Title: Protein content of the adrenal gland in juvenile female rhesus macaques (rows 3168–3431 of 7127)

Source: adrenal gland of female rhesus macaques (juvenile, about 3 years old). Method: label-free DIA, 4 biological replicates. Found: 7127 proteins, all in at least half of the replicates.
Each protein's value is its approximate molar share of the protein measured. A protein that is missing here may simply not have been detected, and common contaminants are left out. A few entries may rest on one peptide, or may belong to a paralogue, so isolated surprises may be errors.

Gene or accession,Protein name,Share (ppm)
A0A1D5RJ26,,15
EXOG,"Nuclease EXOG, mitochondrial",15
SPOCK3,Testican-3,15
PFKP,ATP-dependent 6-phosphofructokinase,15
PRKRA,Protein activator of interferon induced protein kinase EIF2AK2,15
RAPH1,Ras association (RalGDS/AF-6) and pleckstrin homology domains 1,15
NFIC,Nuclear factor 1,15
PELP1,"Proline, glutamate and leucine rich protein 1",15
DOK2,Docking protein 2,15
DNAJC1,DnaJ homolog subfamily C member 1,15
EGK_21210,SWI/SNF Subunit INI1 DNA binding domain-containing protein,15
A0A1D5QSP7,,15
F7CDQ0,,15
CPLX2,Complexin-2,15
A0A1D5Q851,,15
PPP1R9A,Neurabin-1,15
PPP2R5D,Serine/threonine-protein phosphatase 2A 56 kDa regulatory subunit,15
COMMD5,COMM domain-containing protein 5,15
F6Q2K2,,15
DHX30,ATP-dependent RNA helicase DHX30,15
CD63,Tetraspanin,15
DCTD,Deoxycytidylate deaminase,15
RNF126,E3 ubiquitin-protein ligase RNF126,15
GLUL,Glutamine synthetase,15
EGK_08613,Carbonic anhydrase,15
Mamu-DRA1,MHC class II antigen,15
F7HQM6,,15
A0A1D5RHY7,,15
CNNM3,Metal transporter,15
MCU,Calcium uniporter protein,15
MRPS33,Small ribosomal subunit protein mS33,15
PPP1CC,Serine/threonine-protein phosphatase,15
F7H795,,15
A0A1D5Q539,,15
ADHFE1,"Hydroxyacid-oxoacid transhydrogenase, mitochondrial",15
F7AS65,,15
A0A1D5R143,,15
A0A1D5QBR1,,15
PLCH1,Phosphoinositide phospholipase C,15
EGK_16596,Ceramide transfer protein,15
ZC3H15,Zinc finger CCCH domain-containing protein 15,15
CAND2,Cullin-associated NEDD8-dissociated protein 2 isoform 1,15
USP13,Ubiquitin carboxyl-terminal hydrolase,15
YTHDF3,YTH domain-containing family protein,15
C7H15orf40,Chromosome 7 C15orf40 homolog,15
EGK_16678,Stabilin-1,15
CSK,Tyrosine-protein kinase,15
TIMM17B,Translocase of inner mitochondrial membrane 17B,15
TBC1D24,N-acetylglucosamine-6-phosphate deacetylase,15
SNCA,Alpha-synuclein,15
LNPEP,Leucyl-cystinyl aminopeptidase,14
PTPRN,Protein tyrosine phosphatase receptor type N,14
A0A1D5QBY6,,14
ANKMY2,Ankyrin repeat and MYND domain-containing protein 2,14
TRAPPC5,Trafficking protein particle complex subunit 5,14
TSG101,Tumor susceptibility 101,14
NF2,"NF2, moesin-ezrin-radixin like (MERLIN) tumor suppressor",14
ARFGAP1,ADP-ribosylation factor GTPase-activating protein 1,14
PTGDS,Prostaglandin-H2 D-isomerase,14
A0A1D5QY71,,14
NDUFAF5,"Arginine-hydroxylase NDUFAF5, mitochondrial",14
CD55,Complement decay-accelerating factor,14
SLFN5,Schlafen family member 5,14
EGK_17699,FIST C-domain domain-containing protein,14
A0A1D5QNG0,,14
A0A1D5R4B0,,14
A0A1D5QXR2,,14
DTNB,Dystrobrevin,14
SCAP,Sterol regulatory element-binding protein cleavage-activating protein,14
CUL7,Large ribosomal subunit protein uL2m,14
F7C5U8,,14
NT5C3A,5'-nucleotidase,14
FERMT3,FERM domain containing kindlin 3,14
PLXNB2,Plexin-B2,14
A0A1D5RBI2,,14
H2AC20,Histone H2A,14
UTRN,Utrophin,14
EGK_17680,Secretory carrier-associated membrane protein,14
ZNF318,Zinc finger protein 318,14
COX1,Cytochrome c oxidase subunit 1,14
ISCA1,"Iron-sulfur cluster assembly 1 homolog, mitochondrial",14
PNKP,Bifunctional polynucleotide phosphatase/kinase,14
PXMP2,Peroxisomal membrane protein 2,14
G7NA88,,14
C12orf23,Transmembrane protein 263,14
A0A1D5Q7S9,,14
POLR2D,DNA-directed RNA polymerase II subunit RPB4,14
CDCP1,CUB domain containing protein 1,14
A0A1D5Q9Q0,,14
A0A1D5R6V8,,14
F7GVL9,,14
TMOD2,Tropomodulin 2,14
MRPL20,Large ribosomal subunit protein bL20m,14
ARFGAP2,ADP-ribosylation factor GTPase-activating protein 2,14
A0A1D5Q7G4,,14
ATP2B3,Calcium-transporting ATPase,14
F6SMC2,,14
CCBL1,Kynurenine--oxoglutarate transaminase 1,14
A0A1D5R999,,14
AASS,"Alpha-aminoadipic semialdehyde synthase, mitochondrial",14
GSK3B,Glycogen synthase kinase-3 beta,14
ATXN2L,Ataxin 2 like,14
F6WK94,,14
GBF1,Golgi-specific brefeldin A-resistance guanine nucleotide exchange factor 1,14
CCDC8,Coiled-coil domain containing 8,14
ITGB5,Integrin beta,14
HSBP1,Heat shock factor-binding protein 1,14
Mamu-A2,MHC class I antigen,14
RHOB,Rho-related GTP-binding protein RhoB,14
CBX5,Chromobox 5,14
EGK_10250,Peptidoglycan recognition protein 2,14
F7CYH0,,14
MRPL4,Large ribosomal subunit protein uL4m,14
F6T7J4,,14
GOLM1,Golgi membrane protein 1,14
RALB,small monomeric GTPase,14
A0A1D5Q4Y0,,14
STAM,Signal transducing adapter molecule 1,14
ERG28,Ergosterol biosynthesis 28 homolog,14
FIP1L1,receptor protein-tyrosine kinase,14
IGFBP7,Insulin-like growth factor-binding protein 7,14
SH3GLB1,Endophilin-B1,14
MT1E,Metallothionein,14
PDK2,Protein-serine/threonine kinase,14
NRM,Nurim,14
NCK1,Cytoplasmic protein,14
PPP2R5E,Serine/threonine-protein phosphatase 2A 56 kDa regulatory subunit,14
EGK_13649,Argininosuccinate lyase,14
FNBP1L,Protein Dr1,14
UAP1,UDP-N-acetylhexosamine pyrophosphorylase,14
KLKB1,Plasma kallikrein,14
ALG6,"Alpha-1,3-glucosyltransferase",14
SCFD1,Sec1 family domain-containing protein 1,14
EGK_09942,Perilipin-4,14
ELAVL4,ELAV-like protein,14
EXOC7,Exocyst complex component 7,14
A0A1D5QC93,,14
KIF16B,Kinesin family member 16B,14
TTLL12,Tubulin--tyrosine ligase-like protein 12,14
A0A1D5QS44,,14
STAU2,Double-stranded RNA-binding protein Staufen homolog 2,14
A0A1D5QEL7,,14
ICMT,Protein-S-isoprenylcysteine O-methyltransferase,14
COMMD7,COMM domain containing 7,14
A0A1D5RE53,,14
A0A1D5RD63,,14
ABRAXAS2,"Abraxas 2, BRISC complex subunit",14
A0A1D5Q5K4,,14
MAPK14,Mitogen-activated protein kinase 14,14
RAB23,Ras-related protein Rab-23,14
ABCF3,ATP-binding cassette sub-family F member 3,14
PI4K2A,Phosphatidylinositol 4-kinase type 2,14
AUP1,Lipid droplet-regulating VLDL assembly factor AUP1,14
CAB39,Calcium-binding protein 39,14
SLC35F6,Solute carrier family 35 member F6,14
PREPL,Prolyl endopeptidase,14
GPCPD1,Glycerophosphocholine phosphodiesterase GPCPD1,14
SEH1L,Nucleoporin SEH1,14
GOSR1,Golgi SNAP receptor complex member 1,14
GABARAPL2,Gamma-aminobutyric acid receptor-associated protein-like 2,14
YTHDC1,YTH domain-containing family protein,14
FLT1,Vascular endothelial growth factor receptor 1,14
EGK_03515,Tyrosine--tRNA ligase,14
A0A1D5QW18,,14
LARP4B,La ribonucleoprotein 4B,14
SON,SON DNA and RNA binding protein,14
A0A1D5Q845,,14
A0A1D5QQR2,,14
LPP,LIM domain containing preferred translocation partner in lipoma,14
NEK9,Serine/threonine-protein kinase Nek9,14
MRPS24,Upregulator of cell proliferation,14
CDH13,Cadherin-13,14
F7HMJ1,,14
GIGYF2,GRB10 interacting GYF protein 2,14
OGT,UDP-N-acetylglucosamine--peptide N-acetylglucosaminyltransferase 110 kDa subunit,14
A0A1D5QGA7,,14
G7NEN3,,14
BEND5,BEN domain-containing protein 5,14
TRAM1,Translocating chain-associated membrane protein,14
SMPD1,Sphingomyelin phosphodiesterase,14
DENND10,DENN domain containing 10,14
LLGL1,LLGL scribble cell polarity complex component 1,14
IK,IK cytokine,14
ABCD3,ATP-binding cassette sub-family D member 3,14
PPM1G,Protein phosphatase 1G,14
MARCHF5,E3 ubiquitin-protein ligase MARCHF5,14
SLIT2,Slit homolog 2 protein,14
GPAA1,Glycosylphosphatidylinositol anchor attachment 1,14
FCGRT,IgG receptor FcRn large subunit p51,14
MTX3,Metaxin,13
BCAS2,Pre-mRNA-splicing factor SPF27,13
HRAS,small monomeric GTPase,13
F7B2W8,,13
F7DDD4,,13
F6WI08,,13
CD200,OX-2 membrane glycoprotein,13
DPY19L1,Dpy-19 like C-mannosyltransferase 1,13
ASRGL1,Isoaspartyl peptidase/L-asparaginase,13
TAOK1,non-specific serine/threonine protein kinase,13
XPOT,Exportin-T,13
CCS,Copper chaperone for superoxide dismutase,13
TSSC4,U5 small nuclear ribonucleoprotein TSSC4,13
COL16A1,Collagen alpha-1(XVI) chain,13
VAMP7,Vesicle-associated membrane protein 7,13
LOC711440,NADP-dependent oxidoreductase domain-containing protein,13
EGK_16402,Zinc finger RNA-binding protein,13
A0A1D5R7G8,,13
MROH1,Maestro heat like repeat family member 1,13
ANTXR1,Anthrax toxin receptor 1,13
MOCS3,Adenylyltransferase and sulfurtransferase MOCS3,13
STAMBP,STAM-binding protein,13
CLASP1,Cytoplasmic linker associated protein 1,13
EGK_07760,"Frataxin, mitochondrial",13
CD36,Platelet glycoprotein 4,13
EGK_16494,Phospholipid phosphatase 1,13
PLCD1,Phosphoinositide phospholipase C,13
A0A1D5QH53,,13
CELF2,CUGBP Elav-like family member 2,13
RAB8A,small monomeric GTPase,13
GTF2B,Transcription initiation factor IIB,13
MPV17L2,MPV17 mitochondrial inner membrane protein like 2,13
GTF3C2,General transcription factor 3C polypeptide 2,13
MCFD2,"Multiple coagulation factor deficiency 2, ER cargo receptor complex subunit",13
DYNLT3,Dynein light chain Tctex-type 3,13
FHOD1,Formin homology 2 domain containing 1,13
ERC1,ELKS/RAB6-interacting/CAST family member 1,13
ATP8A1,Phospholipid-transporting ATPase,13
F6YYC4,,13
F6QIT0,,13
BCAS3,BCAS3 microtubule associated cell migration factor,13
PIGU,Phosphatidylinositol glycan anchor biosynthesis class U,13
NAT10,RNA cytidine acetyltransferase,13
ARL15,ADP-ribosylation factor-like protein 15,13
PYCR2,Pyrroline-5-carboxylate reductase,13
FLYWCH2,FLYWCH family member 2,13
PEX5,Peroxisomal targeting signal 1 receptor,13
MMS19,MMS19 nucleotide excision repair protein,13
A0A1D5QPF5,,13
F6W2W2,,13
NEMF,Ribosome quality control complex subunit NEMF,13
SPTB,Spectrin beta chain,13
EGK_14326,Retinoic acid receptor responder protein 2,13
EGK_09508,Tubulin beta chain,13
CHCHD6,Coiled-coil-helix-coiled-coil-helix domain containing 6,13
ARPIN,Arpin,13
A0A0H4LFQ9,Immunglobulin light chain variable region,13
FAM120B,Constitutive coactivator of peroxisome proliferator-activated receptor gamma,13
MORC2,MORC family CW-type zinc finger 2,13
FOLR2,Folate receptor beta,13
ITPR2,"Inositol 1,4,5-trisphosphate receptor",13
F6V6S9,,13
SHBG,Sex hormone-binding globulin,13
A0A1D5RC87,TXLNGX,13
G7NCE4,,13
GBP1,Interferon-induced guanylate-binding protein 1,13
ZNRD2,Sjoegren syndrome/scleroderma autoantigen 1,13
A0A1D5QYU1,Selenoprotein P N-terminal domain-containing protein,13
PLD1,Phospholipase,13
A0A1D5RAJ7,,13
TPD52L1,TPD52 like 1,13
ERI3,ERI1 exoribonuclease 3,13
SQSTM1,Sequestosome-1,13
EML3,Echinoderm microtubule-associated protein-like 3,13
POLR1D,DNA-directed RNA polymerases I and III subunit RPAC2,13